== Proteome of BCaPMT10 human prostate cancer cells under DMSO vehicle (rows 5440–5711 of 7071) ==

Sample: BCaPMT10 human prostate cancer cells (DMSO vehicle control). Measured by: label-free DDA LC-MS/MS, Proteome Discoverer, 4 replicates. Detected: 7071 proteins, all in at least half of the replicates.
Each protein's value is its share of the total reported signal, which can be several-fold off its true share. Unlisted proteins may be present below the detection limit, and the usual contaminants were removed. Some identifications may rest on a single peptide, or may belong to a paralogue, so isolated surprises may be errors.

PWWP domain-containing protein 2B (PWWP2B): 2.5 ppm; Coiled-coil domain-containing protein 122 (CCDC122): 2.5 ppm; Uncharacterized protein C1orf167 (C1orf167): 2.5 ppm; DnaJ homolog subfamily C member 1 (DNAJC1): 2.5 ppm; ATP-dependent RNA helicase DDX19B (DDX19B): 2.5 ppm; E3 ubiquitin-protein ligase HERC2 (HERC2): 2.5 ppm; N-lysine methyltransferase KMT5A (KMT5A): 2.5 ppm, seen in 3 of 4; Cytochrome P450 11B2, mitochondrial (CYP11B2): 2.5 ppm; Voltage-dependent T-type calcium channel subunit alpha-1H (CACNA1H): 2.5 ppm; CCR4-NOT transcription complex subunit 6-like (CNOT6L): 2.5 ppm; Baculoviral IAP repeat-containing protein 2 (BIRC2): 2.4 ppm, seen in 3 of 4; Histone acetyltransferase KAT6B (KAT6B): 2.4 ppm; EGF-like repeat and discoidin I-like domain-containing protein 3 (EDIL3): 2.4 ppm; Prolyl 3-hydroxylase 1 (P3H1): 2.4 ppm; Solute carrier family 2, facilitated glucose transporter member 6 (SLC2A6): 2.4 ppm; Protocadherin-11 Y-linked (PCDH11Y): 2.4 ppm; Dickkopf-related protein 3 (DKK3): 2.4 ppm; PR domain zinc finger protein 8 (PRDM8): 2.4 ppm; Cleavage stimulation factor subunit 2 tau variant (CSTF2T): 2.4 ppm; N-alpha-acetyltransferase 25, NatB auxiliary subunit (NAA25): 2.4 ppm; AP-1 complex subunit sigma-2 (AP1S2): 2.4 ppm; Trichohyalin (TCHH): 2.4 ppm; Ectopic P granules protein 5 homolog (EPG5): 2.4 ppm; Diacylglycerol kinase theta (DGKQ): 2.4 ppm.
Ubiquitin-conjugating enzyme E2 A (UBE2A): 2.4 ppm; Vesicle transport protein SFT2C (SFT2D3): 2.4 ppm; ATP-dependent DNA helicase DDX31 (DDX31): 2.4 ppm; Disintegrin and metalloproteinase domain-containing protein 17 (ADAM17): 2.4 ppm; Breakpoint cluster region protein (BCR): 2.4 ppm, seen in 3 of 4; Uncharacterized protein C5orf52 (C5orf52): 2.4 ppm; High affinity cAMP-specific and IBMX-insensitive 3',5'-cyclic phosphodiesterase 8B (PDE8B): 2.4 ppm; Tyrosine-protein kinase JAK1 (JAK1): 2.4 ppm; Sodium-dependent phosphate transport protein 2C (SLC34A3): 2.4 ppm; Interleukin-1 receptor type 2 (IL1R2): 2.4 ppm; Chromodomain Y-like protein (CDYL): 2.4 ppm; Usherin (USH2A): 2.4 ppm; Olfactory receptor 13H1 (OR13H1): 2.4 ppm; Protocadherin alpha-6 (PCDHA6): 2.4 ppm; Vitamin D 25-hydroxylase (CYP2R1): 2.4 ppm; Mitogen-activated protein kinase kinase kinase kinase 4 (MAP4K4): 2.4 ppm; ATP-dependent DNA helicase Q4 (RECQL4): 2.4 ppm; Collagen alpha-1(IV) chain (COL4A1): 2.4 ppm; Aldo-keto reductase family 7 member A3 (AKR7A3): 2.4 ppm; Arf-GAP with SH3 domain, ANK repeat and PH domain-containing protein 2 (ASAP2): 2.4 ppm; Costars family protein ABRACL (ABRACL): 2.4 ppm; Dual specificity protein phosphatase 12 (DUSP12): 2.4 ppm; Zinc finger and BTB domain-containing protein 25 (ZBTB25): 2.4 ppm; Galactokinase (GALK1): 2.3 ppm.
Coiled-coil domain-containing protein 171 (CCDC171): 2.3 ppm; tRNA (guanine-N(7)-)-methyltransferase (METTL1): 2.3 ppm; Grainyhead-like protein 1 homolog (GRHL1): 2.3 ppm; WW domain-binding protein 2 (WBP2): 2.3 ppm; Probable G-protein coupled receptor 179 (GPR179): 2.3 ppm; WW domain-binding protein 4 (WBP4): 2.3 ppm; Putative aspartate aminotransferase, cytoplasmic 2 (GOT1L1): 2.3 ppm; Lactadherin (MFGE8): 2.3 ppm; ATP synthase subunit s, mitochondrial (DMAC2L): 2.3 ppm; Steroid receptor RNA activator 1 (SRA1): 2.3 ppm; Epsin-2 (EPN2): 2.3 ppm; Bis(monoacylglycero)phosphate synthase CLN5 (CLN5): 2.3 ppm; Leydig cell tumor 10 kDa protein homolog (C19orf53): 2.3 ppm; Palmitoyltransferase ZDHHC13 (ZDHHC13): 2.3 ppm; Corepressor interacting with RBPJ 1 (CIR1): 2.3 ppm; ADP-ribosylation factor GTPase-activating protein 2 (ARFGAP2): 2.3 ppm; Zinc finger protein 536 (ZNF536): 2.3 ppm, seen in 2 of 4; Single-pass membrane and coiled-coil domain-containing protein 2 (SMCO2): 2.3 ppm; Endogenous retrovirus group 3 member 1 Env polyprotein (ERV3-1): 2.3 ppm; SCAN domain-containing protein 1 (SCAND1): 2.3 ppm; SEC14-like protein 2 (SEC14L2): 2.3 ppm; Leucine-rich repeat and fibronectin type-III domain-containing protein 5 (LRFN5): 2.3 ppm, seen in 2 of 4; Zinc finger protein 217 (ZNF217): 2.3 ppm; Sacsin (SACS): 2.3 ppm.
Thyroid transcription factor 1-associated protein 26 (CCDC59): 2.3 ppm; Ferry endosomal RAB5 effector complex subunit 3 (FERRY3): 2.3 ppm; Centromere protein V-like protein 2 (CENPVL2): 2.3 ppm; Mediator of RNA polymerase II transcription subunit 11 (MED11): 2.3 ppm; Zinc finger protein 433 (ZNF433): 2.3 ppm; Serine/threonine-protein kinase B-raf (BRAF): 2.3 ppm, seen in 3 of 4; Adenomatous polyposis coli protein 2 (APC2): 2.3 ppm; Histone H1.8 (H1-8): 2.3 ppm; Disintegrin and metalloproteinase domain-containing protein 19 (ADAM19): 2.3 ppm; LIM and senescent cell antigen-like-containing domain protein 1 (LIMS1): 2.2 ppm; Glucocorticoid receptor (NR3C1): 2.2 ppm; CLIP-associating protein 2 (CLASP2): 2.2 ppm; Myosin-3 (MYH3): 2.2 ppm; Syntaxin-binding protein 1 (STXBP1): 2.2 ppm; Spindle and centriole-associated protein 1 (SPICE1): 2.2 ppm; Echinoderm microtubule-associated protein-like 5 (EML5): 2.2 ppm; Transmembrane protein 192 (TMEM192): 2.2 ppm, seen in 3 of 4; DNA polymerase epsilon subunit 4 (POLE4): 2.2 ppm; Small ubiquitin-related modifier 3 (SUMO3): 2.2 ppm; Switch-associated protein 70 (SWAP70): 2.2 ppm; Phosphatidylinositol transfer protein alpha isoform (PITPNA): 2.2 ppm; E3 ubiquitin-protein ligase TRIM69 (TRIM69): 2.2 ppm; Forkhead box protein K2 (FOXK2): 2.2 ppm; Serine/threonine-protein phosphatase with EF-hands 1 (PPEF1): 2.2 ppm, seen in 3 of 4.
Surfeit locus protein 2 (SURF2): 2.2 ppm; Target of EGR1 protein 1 (TOE1): 2.2 ppm; Brain-specific serine protease 4 (PRSS22): 2.2 ppm; Coiled-coil domain-containing protein 7 (CCDC7): 2.2 ppm; Dual specificity mitogen-activated protein kinase kinase 2 (MAP2K2): 2.2 ppm; Mitochondrial import inner membrane translocase subunit Tim17-A (TIMM17A): 2.2 ppm; Transmembrane protein 201 (TMEM201): 2.2 ppm; Cytospin-A (SPECC1L): 2.2 ppm, seen in 3 of 4; Cancer-related nucleoside-triphosphatase (NTPCR): 2.2 ppm; Sodium channel and clathrin linker 1 (SCLT1): 2.2 ppm; Pumilio homolog 2 (PUM2): 2.2 ppm; HMG box-containing protein 1 (HBP1): 2.2 ppm; Testis-specific XK-related protein, Y-linked 2 (XKRY2): 2.2 ppm; Signal-induced proliferation-associated 1-like protein 1 (SIPA1L1): 2.2 ppm; Outer dynein arm-docking complex subunit 1 (ODAD1): 2.2 ppm; Adapter SH3BGRL (SH3BGRL): 2.2 ppm; 5'-nucleotidase domain-containing protein 3 (NT5DC3): 2.2 ppm; E3 ubiquitin-protein ligase RNF113A (RNF113A): 2.2 ppm, seen in 3 of 4; La-related protein 7 (LARP7): 2.2 ppm; Osteoclast-stimulating factor 1 (OSTF1): 2.2 ppm; ATPase WRNIP1 (WRNIP1): 2.2 ppm; E3 ubiquitin-protein ligase TRIM32 (TRIM32): 2.2 ppm; Collagen and calcium-binding EGF domain-containing protein 1 (CCBE1): 2.2 ppm; Thyroid peroxidase (TPO): 2.2 ppm.
Mitogen-activated protein kinase kinase kinase 10 (MAP3K10): 2.2 ppm, seen in 3 of 4; Ankyrin repeat domain-containing protein 31 (ANKRD31): 2.2 ppm; Zinc fingers and homeoboxes protein 3 (ZHX3): 2.2 ppm; tRNA-splicing endonuclease subunit Sen15 (TSEN15): 2.2 ppm; Actin-related protein 5 (ACTR5): 2.2 ppm; Dystrophin (DMD): 2.1 ppm; Cardiac-enriched FHL2-interacting protein (CEFIP): 2.1 ppm; Protein LEKR1 (LEKR1): 2.1 ppm; Protocadherin-23 (DCHS2): 2.1 ppm; Ubiquitin carboxyl-terminal hydrolase 16 (USP16): 2.1 ppm; SH3 domain-binding protein 4 (SH3BP4): 2.1 ppm; Polypeptide N-acetylgalactosaminyltransferase 10 (GALNT10): 2.1 ppm; Glycosaminoglycan xylosylkinase (FAM20B): 2.1 ppm; Endophilin-A1 (SH3GL2): 2.1 ppm, seen in 3 of 4; LRP2-binding protein (LRP2BP): 2.1 ppm; Protein phosphatase EYA3 (EYA3): 2.1 ppm; Tyrosine-protein phosphatase non-receptor type 6 (PTPN6): 2.1 ppm; Ral-GDS-related protein (RGL4): 2.1 ppm; Integrator complex assembly factor BRAT1 (BRAT1): 2.1 ppm; Chromodomain-helicase-DNA-binding protein 3 (CHD3): 2.1 ppm, seen in 3 of 4; Cytohesin-2 (CYTH2): 2.1 ppm; Putative WAS protein family homolog 4 (WASH4P): 2.1 ppm, seen in 2 of 4; Vacuolar ATPase assembly protein VMA22 (VMA22): 2.1 ppm; Membrane-associated phosphatidylinositol transfer protein 2 (PITPNM2): 2.1 ppm.
Arf-GAP with GTPase, ANK repeat and PH domain-containing protein 2 (AGAP2): 2.1 ppm; Inositol 1,4,5-trisphosphate receptor-interacting protein (ITPRIP): 2.1 ppm; Inositol hexakisphosphate and diphosphoinositol-pentakisphosphate kinase 2 (PPIP5K2): 2.1 ppm; Serine incorporator 2 (SERINC2): 2.1 ppm, seen in 3 of 4; PDZ domain-containing protein GIPC3 (GIPC3): 2.1 ppm; Lysine-specific demethylase 5B (KDM5B): 2.1 ppm, seen in 3 of 4; Metalloproteinase inhibitor 4 (TIMP4): 2.1 ppm, seen in 3 of 4; Spermatogenesis-associated protein 16 (SPATA16): 2.1 ppm; Serine/threonine-protein phosphatase 2A 65 kDa regulatory subunit A beta isoform (PPP2R1B): 2.1 ppm; TP53-regulated inhibitor of apoptosis 1 (TRIAP1): 2.1 ppm, seen in 3 of 4; Coiled-coil domain-containing protein 68 (CCDC68): 2.1 ppm; Calcium-binding protein 7 (CABP7): 2.1 ppm; DNA methyltransferase 1-associated protein 1 (DMAP1): 2.1 ppm; Coiled-coil domain-containing protein 22 (CCDC22): 2.1 ppm; Protein SSXT (SS18): 2.1 ppm; Dual specificity mitogen-activated protein kinase kinase 6 (MAP2K6): 2.1 ppm; Inversin (INVS): 2.1 ppm; Egl nine homolog 1 (EGLN1): 2.1 ppm; E3 ubiquitin-protein ligase LRSAM1 (LRSAM1): 2.1 ppm; Sterile alpha motif domain-containing protein 9-like (SAMD9L): 2.1 ppm; Angiogenin (ANG): 2.1 ppm; DNA excision repair protein ERCC-6-like (ERCC6L): 2.1 ppm; Solute carrier family 23 member 3 (SLC23A3): 2.1 ppm, seen in 3 of 4; Uroplakin-3b (UPK3B): 2.1 ppm.
Plexin-A2 (PLXNA2): 2.1 ppm; Microtubule cross-linking factor 2 (MTCL2): 2 ppm; Protein TOPAZ1 (TOPAZ1): 2 ppm, seen in 3 of 4; PX domain-containing protein kinase-like protein (PXK): 2 ppm; Retinoic acid receptor RXR-beta (RXRB): 2 ppm; Urocortin-3 (UCN3): 2 ppm; Alpha-aminoadipic semialdehyde synthase, mitochondrial (AASS): 2 ppm; TATA box-binding protein-like 2 (TBPL2): 2 ppm; Aldo-keto reductase family 1 member D1 (AKR1D1): 2 ppm, seen in 3 of 4; Dynein axonemal heavy chain 3 (DNAH3): 2 ppm, seen in 3 of 4; Zinc finger protein 181 (ZNF181): 2 ppm; Derlin-3 (DERL3): 2 ppm; Dol-P-Glc:Glc(2)Man(9)GlcNAc(2)-PP-Dol alpha-1,2-glucosyltransferase (ALG10): 2 ppm; Elongator complex protein 3 (ELP3): 2 ppm, seen in 3 of 4; 5'-3' DNA helicase ZGRF1 (ZGRF1): 2 ppm; HLA class I histocompatibility antigen, alpha chain F (HLA-F): 2 ppm; Anaphase-promoting complex subunit 1 (ANAPC1): 2 ppm; Tripartite motif-containing protein 72 (TRIM72): 2 ppm; Testis-expressed protein 19 (TEX19): 2 ppm; Excitatory amino acid transporter 2 (SLC1A2): 2 ppm; E3 ubiquitin-protein ligase AMFR (AMFR): 2 ppm; Tetratricopeptide repeat protein 21A (TTC21A): 2 ppm, seen in 3 of 4; 12S rRNA N(4)-cytidine methyltransferase METTL15 (METTL15): 2 ppm; Dehydrogenase/reductase SDR family member 13 (DHRS13): 2 ppm.
Helicase-like transcription factor (HLTF): 2 ppm; Testisin (PRSS21): 2 ppm; Neuronal pentraxin-2 (NPTX2): 2 ppm; Pro-interleukin-16 (IL16): 2 ppm; DNA primase large subunit (PRIM2): 2 ppm; Exocyst complex component 6B (EXOC6B): 2 ppm; NudC domain-containing protein 3 (NUDCD3): 2 ppm, seen in 3 of 4; Carbonyl reductase [NADPH] 3 (CBR3): 2 ppm; Biotinidase (BTD): 2 ppm; Zyxin (ZYX): 2 ppm; Ubiquitin carboxyl-terminal hydrolase isozyme L1 (UCHL1): 2 ppm; Scavenger receptor class B member 1 (SCARB1): 2 ppm; Mediator of RNA polymerase II transcription subunit 6 (MED6): 2 ppm; Perforin-1 (PRF1): 2 ppm; Anaphase-promoting complex subunit 4 (ANAPC4): 2 ppm; Non-structural maintenance of chromosomes element 1 homolog (NSMCE1): 2 ppm; Regulator of G-protein signaling 9 (RGS9): 2 ppm; WAP four-disulfide core domain protein 2 (WFDC2): 2 ppm; Ubiquitin-associated and SH3 domain-containing protein A (UBASH3A): 2 ppm; Protein PRRC2A (PRRC2A): 2 ppm; DNA replication ATP-dependent helicase/nuclease DNA2 (DNA2): 2 ppm; Cortactin-binding protein 2 (CTTNBP2): 2 ppm; Mediator of RNA polymerase II transcription subunit 8 (MED8): 2 ppm; Protein Shroom4 (SHROOM4): 2 ppm, seen in 3 of 4.
Protein CEBPZOS (CEBPZOS): 2 ppm; Kinesin-like protein KIF15 (KIF15): 2 ppm; Transcription factor AP-2-epsilon (TFAP2E): 2 ppm; RNA polymerase II subunit A C-terminal domain phosphatase (CTDP1): 2 ppm, seen in 3 of 4; Zinc finger protein 518B (ZNF518B): 2 ppm; BSD domain-containing protein 1 (BSDC1): 2 ppm, seen in 3 of 4; BICD family-like cargo adapter 1 (BICDL1): 2 ppm, seen in 2 of 4; Bridge-like lipid transfer protein family member 3A (BLTP3A): 2 ppm, seen in 3 of 4; ORM1-like protein 2 (ORMDL2): 2 ppm; SAGA-associated factor 29 (SGF29): 2 ppm; Ribonuclease P protein subunit p25 (RPP25): 2 ppm; Beta-1,4 N-acetylgalactosaminyltransferase 2 (B4GALNT2): 2 ppm; Sulfotransferase 1A4 (SULT1A4): 1.9 ppm, seen in 3 of 4; Sodium/hydrogen exchanger 7 (SLC9A7): 1.9 ppm; DDB1- and CUL4-associated factor 17 (DCAF17): 1.9 ppm; Methionine--tRNA ligase, mitochondrial (MARS2): 1.9 ppm; C4b-binding protein alpha chain (C4BPA): 1.9 ppm; Protein GOLM2 (GOLM2): 1.9 ppm; Ras-related protein Rab-23 (RAB23): 1.9 ppm; Transcription factor Sp3 (SP3): 1.9 ppm; Splicing factor, arginine/serine-rich 19 (SCAF1): 1.9 ppm; E3 SUMO-protein ligase NSE2 (NSMCE2): 1.9 ppm; Fibronectin type 3 and ankyrin repeat domains protein 1 (FANK1): 1.9 ppm; Cyclin-dependent kinases regulatory subunit 1 (CKS1B): 1.9 ppm.
Mitotic-spindle organizing protein 2B (MZT2B): 1.9 ppm; Histone acetyltransferase KAT7 (KAT7): 1.9 ppm; Dynactin subunit 6 (DCTN6): 1.9 ppm, seen in 3 of 4; Echinoderm microtubule-associated protein-like 1 (EML1): 1.9 ppm; Transmembrane protein 11, mitochondrial (TMEM11): 1.9 ppm; Protein preY, mitochondrial (PYURF): 1.9 ppm; cAMP-dependent protein kinase type I-beta regulatory subunit (PRKAR1B): 1.9 ppm; SEC14-like protein 4 (SEC14L4): 1.9 ppm; UDP-glucuronic acid decarboxylase 1 (UXS1): 1.9 ppm; Gamma-aminobutyric acid receptor subunit alpha-2 (GABRA2): 1.9 ppm; Phosphatidylinositol-3,5-bisphosphate 3-phosphatase MTMR2 (MTMR2): 1.9 ppm; Synaptotagmin-like protein 1 (SYTL1): 1.9 ppm; Cilia- and flagella-associated protein 46 (CFAP46): 1.9 ppm; Bifunctional 3'-5' exonuclease/ATP-dependent helicase WRN (WRN): 1.9 ppm; Serine/threonine-protein kinase MRCK alpha (CDC42BPA): 1.9 ppm; Glia maturation factor gamma (GMFG): 1.9 ppm, seen in 3 of 4; Kinesin-like protein KIF20B (KIF20B): 1.9 ppm; Protein cornichon homolog 1 (CNIH1): 1.9 ppm, seen in 3 of 4; Ubiquitin carboxyl-terminal hydrolase 13 (USP13): 1.9 ppm; Leptin receptor overlapping transcript-like 1 (LEPROTL1): 1.9 ppm, seen in 3 of 4; MORF4 family-associated protein 1-like 1 (MRFAP1L1): 1.9 ppm; Doublecortin domain-containing protein 2B (DCDC2B): 1.9 ppm; Tubulin polyglutamylase TTLL11 (TTLL11): 1.9 ppm; E3 SUMO-protein ligase KIAA1586 (KIAA1586): 1.9 ppm.
Zinc transporter ZIP9 (SLC39A9): 1.9 ppm; Palmitoyltransferase ZDHHC5 (ZDHHC5): 1.9 ppm, seen in 3 of 4; Nucleus accumbens-associated protein 2 (NACC2): 1.9 ppm, seen in 3 of 4; Double-stranded RNA-binding protein Staufen homolog 2 (STAU2): 1.9 ppm; Cyclic GMP-AMP synthase (CGAS): 1.9 ppm; Trinucleotide repeat-containing gene 6C protein (TNRC6C): 1.9 ppm, seen in 3 of 4; Elongin-A (ELOA): 1.9 ppm; NACHT, LRR and PYD domains-containing protein 8 (NLRP8): 1.9 ppm, seen in 3 of 4.